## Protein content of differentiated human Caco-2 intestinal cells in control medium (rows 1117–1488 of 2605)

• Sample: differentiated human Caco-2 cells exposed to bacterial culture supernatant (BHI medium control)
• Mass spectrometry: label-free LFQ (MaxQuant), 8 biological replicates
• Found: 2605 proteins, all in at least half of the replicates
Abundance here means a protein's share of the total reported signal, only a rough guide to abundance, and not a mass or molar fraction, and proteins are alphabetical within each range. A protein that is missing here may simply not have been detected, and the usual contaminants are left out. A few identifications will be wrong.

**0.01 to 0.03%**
symbol	protein
ABHD12	Lysophosphatidylserine lipase ABHD12
ACOT2	Acyl-coenzyme A thioesterase 2, mitochondrial
ACSF3	Malonate--CoA ligase ACSF3, mitochondrial
ADRM1	Proteasomal ubiquitin receptor ADRM1
ADSL	Adenylosuccinate lyase
AGL	Glycogen debranching enzyme
AGT	Angiotensinogen
AHSA1	Activator of 90 kDa heat shock protein ATPase homolog 1
AIFM2	Ferroptosis suppressor protein 1
AIP	AH receptor-interacting protein
AKR1B10	Aldo-keto reductase family 1 member B10
ALYREF	THO complex subunit 4
ANK3	Ankyrin-3
ANXA6	Annexin A6
AP1M1	AP-1 complex subunit mu-1
AP1S1	AP-1 complex subunit sigma-1A
AP3S1	AP-3 complex subunit sigma-1
APLP2	Amyloid beta precursor like protein 2
ARFIP1	Arfaptin-1
ARFIP2	Arfaptin-2
ARID3A	AT-rich interactive domain-containing protein 3A
ARRB1	Beta-arrestin-1
ASPH	Aspartyl/asparaginyl beta-hydroxylase
ATP5IF1	ATPase inhibitor, mitochondrial
ATP6V1C1	V-type proton ATPase subunit C 1
ATP6V1E1	V-type proton ATPase subunit E 1
BCKDHB	2-oxoisovalerate dehydrogenase subunit beta, mitochondrial
BOLA2	BolA-like protein 2
BUB3	Mitotic checkpoint protein BUB3
BZW2	eIF5-mimic protein 1
CA2	Carbonic anhydrase 2
CAB39	Calcium-binding protein 39
CAD	Multifunctional protein CAD
CAPN2	Calpain-2 catalytic subunit
CARM1	Histone-arginine methyltransferase CARM1
CASK	Peripheral plasma membrane protein CASK
CCAR2	Cell cycle and apoptosis regulator protein 2
CD59	CD59 glycoprotein
CD81	CD81 antigen
CDV3	Protein CDV3 homolog
CERS2	Ceramide synthase 2
CHD4/CHD5/CHD3	Chromodomain-helicase-DNA-binding protein 4
CKMT1A/CKMT2	Creatine kinase U-type, mitochondrial
CLINT1	Clathrin interactor 1
CLTCL1	Clathrin heavy chain 2
CNBP	CCHC-type zinc finger nucleic acid binding protein
CNN3	Calponin-3
CNP	2',3'-cyclic-nucleotide 3'-phosphodiesterase
CNPY2	Protein canopy homolog 2
COLGALT1	Procollagen galactosyltransferase 1
COPS2	COP9 signalosome complex subunit 2
COQ9	Ubiquinone biosynthesis protein COQ9, mitochondrial
CPAMD8	C3 and PZP-like alpha-2-macroglobulin domain-containing protein 8
CPSF6	Cleavage and polyadenylation specificity factor subunit 6
CRAT	Carnitine O-acetyltransferase
CRIP1	Cysteine-rich protein 1
CRK	Adapter molecule crk
CRKL	Crk-like protein
CSNK2A1/CSNK2A3	Casein kinase II subunit alpha
CTTN	Src substrate cortactin
CUTC	Copper homeostasis protein cutC homolog
DARS2	Aspartate--tRNA ligase, mitochondrial
DAZAP1	DAZ-associated protein 1
DBNL	Drebrin-like protein
DCPS	m7GpppX diphosphatase
DDC	Aromatic-L-amino-acid decarboxylase
DDI2	Protein DDI1 homolog 2
DDX46	Probable ATP-dependent RNA helicase DDX46
DHCR24	Delta(24)-sterol reductase
DHX15	ATP-dependent RNA helicase DHX15
DNAJA2	DnaJ homolog subfamily A member 2
DPAGT1	UDP-N-acetylglucosamine--dolichyl-phosphate N-acetylglucosaminephosphotransferase
DUSP3	Dual specificity protein phosphatase 3
DYNC1I2	Cytoplasmic dynein 1 intermediate chain 2
EFTUD2	116 kDa U5 small nuclear ribonucleoprotein component
EHHADH	Peroxisomal bifunctional enzyme
EIF2A	Eukaryotic translation initiation factor 2A
EIF2B5	Translation initiation factor eIF2B subunit epsilon
EIF3C/EIF3CL	Eukaryotic translation initiation factor 3 subunit C
EIF3E	Eukaryotic translation initiation factor 3 subunit E
EIF3K	Eukaryotic translation initiation factor 3 subunit K
EML2	Echinoderm microtubule-associated protein-like 2
ENDOD1	Endonuclease domain-containing 1 protein
ENTPD5	Nucleoside diphosphate phosphatase ENTPD5
ENTPD8	Ectonucleoside triphosphate diphosphohydrolase 8
ERH	Enhancer of rudimentary homolog
ETF1	Eukaryotic peptide chain release factor subunit 1
FAHD2A/FAHD2B	Oxaloacetate tautomerase FAHD2A, mitochondrial
FAM114A1	Protein NOXP20
FAM3C	Protein FAM3C
FDXR	NADPH:adrenodoxin oxidoreductase, mitochondrial
FIS1	Mitochondrial fission 1 protein
FN1	Fibronectin
FN3K	Fructosamine-3-kinase
G3BP2	Ras GTPase-activating protein-binding protein 2
GALNT2	Polypeptide N-acetylgalactosaminyltransferase 2
GALT	Galactose-1-phosphate uridylyltransferase
GDI1	Rab GDP dissociation inhibitor alpha
GGH	Gamma-glutamyl hydrolase
GHITM	Growth hormone-inducible transmembrane protein
GK2	Glycerol kinase 2
GMDS	GDP-mannose 4,6 dehydratase
GMPR2	GMP reductase 2
GNA11	Guanine nucleotide-binding protein subunit alpha-11
GNAS	Guanine nucleotide-binding protein G(s) subunit alpha isoforms XLas
GNPAT	Dihydroxyacetone phosphate acyltransferase
GNS	N-acetylglucosamine-6-sulfatase
GOLPH3	Golgi phosphoprotein 3
GORASP2	Golgi reassembly-stacking protein 2
H1-10	Histone H1.10
HARS1	Histidine--tRNA ligase, cytoplasmic
HCFC1	Host cell factor 1
HEPH	Hephaestin
HK2	Hexokinase-2
HLA-A/HLA-H	HLA class I histocompatibility antigen, A alpha chain
HLA-C/HLA-F	HLA class I histocompatibility antigen, C alpha chain
HM13	Signal peptide peptidase
HNRNPC	Heterogeneous nuclear ribonucleoproteins C1/C2
HNRNPDL	Heterogeneous nuclear ribonucleoprotein D-like
HNRNPUL1	Heterogeneous nuclear ribonucleoprotein U-like protein 1
HSBP1	Heat shock factor-binding protein 1
HSD17B14	L-fucose dehydrogenase
HSPB1	Heat shock protein beta-1
HTRA2	Serine protease HTRA2, mitochondrial
IDH3G	Isocitrate dehydrogenase [NAD] subunit gamma, mitochondrial
ISG15	Ubiquitin-like protein ISG15
ISOC1	Isochorismatase domain-containing protein 1
ISOC2	Isochorismatase domain-containing protein 2
ITGB1	Integrin beta-1
KLC4	Kinesin light chain 4
KPNA4	Importin subunit alpha-3
KRTCAP2	Dolichyl-diphosphooligosaccharide--protein glycosyltransferase subunit KCP2
LAMTOR1	Ragulator complex protein LAMTOR1
LAMTOR5	Ragulator complex protein LAMTOR5
LDHD	Probable D-lactate dehydrogenase, mitochondrial
LETM1	Mitochondrial proton/calcium exchanger protein
LGALSL	Galectin-related protein
LHPP	Phospholysine phosphohistidine inorganic pyrophosphate phosphatase
LIMA1	LIM domain and actin-binding protein 1
LIN7C	Protein lin-7 homolog C
LIPA	Lysosomal acid lipase/cholesteryl ester hydrolase
LPCAT2	Lysophosphatidylcholine acyltransferase 2
LPCAT3	Lysophospholipid acyltransferase 5
LRRC47	Leucine-rich repeat-containing protein 47
LSM3	U6 snRNA-associated Sm-like protein LSm3
LSM7	U6 snRNA-associated Sm-like protein LSm7
LSS	Lanosterol synthase
MAN1A1	Mannosyl-oligosaccharide 1,2-alpha-mannosidase IA
MAOB	Amine oxidase [flavin-containing] B
MAT2B	Methionine adenosyltransferase 2 subunit beta
MATR3	Matrin-3
MBOAT7	Membrane-bound acylglycerophosphatidylinositol O-acyltransferase MBOAT7
METAP2	Methionine aminopeptidase 2
MLEC	Malectin
MOV10	Helicase MOV-10
MT-ATP8	ATP synthase F(0) complex subunit 8
MYO1A	Unconventional myosin-Ia
MYO1B	Unconventional myosin-Ib
MYO1D	Unconventional myosin-Id
NADK2	NAD kinase 2, mitochondrial
NCKAP1	Nck-associated protein 1
NDRG3	Protein NDRG3
NDUFS2	NADH dehydrogenase [ubiquinone] iron-sulfur protein 2, mitochondrial
NEU1	Sialidase-1
NIBAN2	Protein Niban 2
NIF3L1	NIF3-like protein 1
NMT1	Glycylpeptide N-tetradecanoyltransferase 1
NOMO2/NOMO3/NOMO1	BOS complex subunit NOMO2
NQO2	Ribosyldihydronicotinamide dehydrogenase [quinone]
NSUN2	RNA cytosine C(5)-methyltransferase NSUN2
NT5DC1	5'-nucleotidase domain-containing protein 1
NUCB1	Nucleobindin-1
OSTC	Oligosaccharyltransferase complex subunit OSTC
PAK2	Serine/threonine-protein kinase PAK 2
PARD6B	Partitioning defective 6 homolog beta
PARP1	Poly [ADP-ribose] polymerase 1
PBDC1	Protein PBDC1
PCCB	Propionyl-CoA carboxylase beta chain, mitochondrial
PCYT1A	Choline-phosphate cytidylyltransferase A
PDAP1	28 kDa heat- and acid-stable phosphoprotein
PDIA5	Protein disulfide-isomerase A5
PEG10	Retrotransposon-derived protein PEG10
PFDN2	Prefoldin subunit 2
PGLS	6-phosphogluconolactonase
PGPEP1	Pyroglutamyl-peptidase 1
PICALM	Phosphatidylinositol-binding clathrin assembly protein
PIK3R1	Phosphatidylinositol 3-kinase regulatory subunit alpha
PITPNA	Phosphatidylinositol transfer protein alpha isoform
PITPNB	Phosphatidylinositol transfer protein beta isoform
PLCB3	1-phosphatidylinositol 4,5-bisphosphate phosphodiesterase beta-3
PLEC	Plectin
PMPCB	Mitochondrial-processing peptidase subunit beta
PPCS	Phosphopantothenate--cysteine ligase
PPP6C	Serine/threonine-protein phosphatase 6 catalytic subunit
PPP6R3	Serine/threonine-protein phosphatase 6 regulatory subunit 3
PRKAR2A	cAMP-dependent protein kinase type II-alpha regulatory subunit
PRKDC	DNA-dependent protein kinase catalytic subunit
PRMT5	Protein arginine N-methyltransferase 5
PSMD10	26S proteasome non-ATPase regulatory subunit 10
PSMD6	26S proteasome non-ATPase regulatory subunit 6
PSMD8	26S proteasome non-ATPase regulatory subunit 8
PSMG2	Proteasome assembly chaperone 2
PTPN11	Tyrosine-protein phosphatase non-receptor type 11
PURA	Transcriptional activator protein Pur-alpha
QNG1	Queuosine 5'-phosphate N-glycosylase/hydrolase
RAB18	Ras-related protein Rab-18
RAB21	Ras-related protein Rab-21
RAB5B	Ras-related protein Rab-5B
RANGAP1	Ran GTPase-activating protein 1
RBM3	RNA-binding protein 3
RBM39	RNA-binding protein 39
RCC2	Protein RCC2
RECQL	ATP-dependent DNA helicase Q1
RHEB	GTP-binding protein Rheb
ROCK1	Rho-associated protein kinase 1
RPL35A	Large ribosomal subunit protein eL33
RPS28	Small ribosomal subunit protein eS28
RPS6KA1	Ribosomal protein S6 kinase alpha-1
RTRAF	RNA transcription, translation and transport factor protein
RUVBL1	RuvB-like 1
S100P	Protein S100-P
SARG	Specifically androgen-regulated gene protein
SARS2	Serine--tRNA ligase, mitochondrial
SCAMP2	Secretory carrier-associated membrane protein 2
SEC61B	Protein transport protein Sec61 subunit beta
SERPINB7	Serpin B7
SF3A1	Splicing factor 3A subunit 1
SF3B1	Splicing factor 3B subunit 1
SGPL1	Sphingosine-1-phosphate lyase 1
SI	Sucrase-isomaltase, intestinal
SIAE	Sialate O-acetylesterase
SIGMAR1	Sigma non-opioid intracellular receptor 1
SKIC8	Superkiller complex protein 8
SLC25A10	Mitochondrial dicarboxylate carrier
SLC27A2	Long-chain fatty acid transport protein 2
SMARCA5	SWI/SNF-related matrix-associated actin-dependent regulator of chromatin subfamily A member 5
SNRNP70	U1 small nuclear ribonucleoprotein 70 kDa
SNRPA	U1 small nuclear ribonucleoprotein A
SNX8	Sorting nexin-8
SNX9	Sorting nexin-9
SPATA20	Spermatogenesis-associated protein 20
SPCS2	Signal peptidase complex subunit 2
SPINT1	Kunitz-type protease inhibitor 1
SPINT2	Kunitz-type protease inhibitor 2
SRC	Proto-oncogene tyrosine-protein kinase Src
SRP72	Signal recognition particle subunit SRP72
SRP9	Signal recognition particle 9 kDa protein
SRPRA	Signal recognition particle receptor subunit alpha
SRPRB	Signal recognition particle receptor subunit beta
SRRM2	Serine/arginine repetitive matrix protein 2
SRSF6	Serine/arginine-rich splicing factor 6
ST14	Suppressor of tumorigenicity 14 protein
STAT1	Signal transducer and activator of transcription 1-alpha/beta
STAU1	Double-stranded RNA-binding protein Staufen homolog 1
STON2	Stonin-2
STX7	Syntaxin-7
SUMO1/SUMO1P1	Small ubiquitin-related modifier 1
SYAP1	Synapse-associated protein 1
TARDBP	TAR DNA-binding protein 43
TASOR2	Protein TASOR 2
TDP2	Tyrosyl-DNA phosphodiesterase 2
TFAM	Transcription factor A, mitochondrial
TIMM50	Mitochondrial import inner membrane translocase subunit TIM50
TMEM205	Transmembrane protein 205
TMEM214	Transmembrane protein 214
TOMM22	Mitochondrial import receptor subunit TOM22 homolog
TOMM5	Mitochondrial import receptor subunit TOM5 homolog
TSNAX	Translin-associated protein X
TSPAN8	Tetraspanin-8
TTLL12	Tubulin--tyrosine ligase-like protein 12
TTN	Titin
TUBB6	Tubulin beta-6 chain
TXNDC12	Thioredoxin domain-containing protein 12
TXNRD2	Thioredoxin reductase 2, mitochondrial
UAP1	UDP-N-acetylhexosamine pyrophosphorylase
UBA2	SUMO-activating enzyme subunit 2
UBA6	Ubiquitin-like modifier-activating enzyme 6
UBE2M	NEDD8-conjugating enzyme Ubc12
UBE4A	Ubiquitin conjugation factor E4 A
UBR4	E3 ubiquitin-protein ligase UBR4
UMPS	Uridine 5'-monophosphate synthase
UPB1	Beta-ureidopropionase
UQCR10	Cytochrome b-c1 complex subunit 9
UQCRB	Cytochrome b-c1 complex subunit 7
UQCRQ	Cytochrome b-c1 complex subunit 8
VARS1	Valine--tRNA ligase
VKORC1L1	Vitamin K epoxide reductase complex subunit 1-like protein 1
VPS25	Vacuolar protein-sorting-associated protein 25
VPS4B	Vacuolar protein sorting-associated protein 4B
VPS51	Vacuolar protein sorting-associated protein 51 homolog
WDFY1	WD repeat and FYVE domain-containing protein 1
XYLB	Xylulose kinase
YBX1	Y-box-binding protein 1
YWHAH	14-3-3 protein eta
ZMPSTE24	CAAX prenyl protease 1 homolog
ZNF622	Cytoplasmic 60S subunit biogenesis factor ZNF622

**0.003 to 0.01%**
symbol	protein_name
ABCD3	ATP-binding cassette sub-family D member 3
ACOT9	Acyl-coenzyme A thioesterase 9, mitochondrial
ACTR1B	Beta-centractin
ADSS2	Adenylosuccinate synthetase isozyme 2
AP2B1	AP-2 complex subunit beta
ARFGAP3	ADP-ribosylation factor GTPase-activating protein 3
ASAH1	Acid ceramidase
BCL2L1	Bcl-2-like protein 1
BZW1	eIF5-mimic protein 2
CAMK2G	Calcium/calmodulin-dependent protein kinase type II subunit gamma
CARS2	Probable cysteine--tRNA ligase, mitochondrial
CASP3	Caspase-3
CASP6	Caspase-6
CAST	Calpastatin
CKAP5	Cytoskeleton-associated protein 5
COASY	Bifunctional coenzyme A synthase
DENR	Density-regulated protein
DNAJA3	DnaJ homolog subfamily A member 3, mitochondrial
DRG1	Developmentally-regulated GTP-binding protein 1
EEF1A2	Elongation factor 1-alpha 2
EIF4A3	Eukaryotic initiation factor 4A-III
FBL	rRNA 2'-O-methyltransferase fibrillarin
FEN1	Flap endonuclease 1
GALK2	N-acetylgalactosamine kinase
GALNT3	Polypeptide N-acetylgalactosaminyltransferase 3
GCDH	Glutaryl-CoA dehydrogenase, mitochondrial
GFM1	Elongation factor G, mitochondrial
GGPS1	Geranylgeranyl pyrophosphate synthase
GNG12	Guanine nucleotide-binding protein G(I)/G(S)/G(O) subunit gamma-12
GPD1	Glycerol-3-phosphate dehydrogenase [NAD(+)], cytoplasmic
GPS1	COP9 signalosome complex subunit 1
HDAC6	Protein deacetylase HDAC6
IARS1	Isoleucine--tRNA ligase, cytoplasmic
KGD4	Alpha-ketoglutarate dehydrogenase component 4
KPNA2	Importin subunit alpha-1
LAMP1	Lysosome-associated membrane glycoprotein 1
LRPAP1	Alpha-2-macroglobulin receptor-associated protein
LSM8	U6 snRNA-associated Sm-like protein LSm8
MPDU1	Mannose-P-dolichol utilization defect 1 protein
MTX1	Metaxin-1
MYO1C	Unconventional myosin-Ic
NCEH1	Neutral cholesterol ester hydrolase 1
NIPSNAP3A	Protein NipSnap homolog 3A
NUDT4/NUDT4B	Diphosphoinositol polyphosphate phosphohydrolase 2
NUDT9	ADP-ribose pyrophosphatase, mitochondrial
OCIAD1	OCIA domain-containing protein 1
OCLN	Occludin
OSBP	Oxysterol-binding protein 1
PABPC4	Polyadenylate-binding protein 4
PACSIN3	Protein kinase C and casein kinase substrate in neurons protein 3
PAPSS1	Bifunctional 3'-phosphoadenosine 5'-phosphosulfate synthase 1
PDHX	Pyruvate dehydrogenase protein X component, mitochondrial
PFKFB4	6-phosphofructo-2-kinase/fructose-2,6-bisphosphatase 4
PHYH	Phytanoyl-CoA dioxygenase, peroxisomal
PLS1	Plastin-1
PRKCI	Protein kinase C iota type
PRPF19	Pre-mRNA-processing factor 19
PUF60	Poly(U)-binding-splicing factor PUF60
RBBP7	Histone-binding protein RBBP7
ROMO1	Reactive oxygen species modulator 1
S100A13	Protein S100-A13
SDHB	Succinate dehydrogenase [ubiquinone] iron-sulfur subunit, mitochondrial
SMC3	Structural maintenance of chromosomes protein 3
SNRPA1	U2 small nuclear ribonucleoprotein A'
SNRPC	U1 small nuclear ribonucleoprotein C
SNX12	Sorting nexin-12
SRSF1	Serine/arginine-rich splicing factor 1
STT3B	Dolichyl-diphosphooligosaccharide--protein glycosyltransferase subunit STT3B
SUPT16H	FACT complex subunit SPT16
TMX2	Thioredoxin-related transmembrane protein 2
UBA5	Ubiquitin-like modifier-activating enzyme 5
UPF1	Regulator of nonsense transcripts 1
USH1C	Harmonin
VTA1	Vacuolar protein sorting-associated protein VTA1 homolog
YARS2	Tyrosine--tRNA ligase, mitochondrial
YIPF3	Protein YIPF3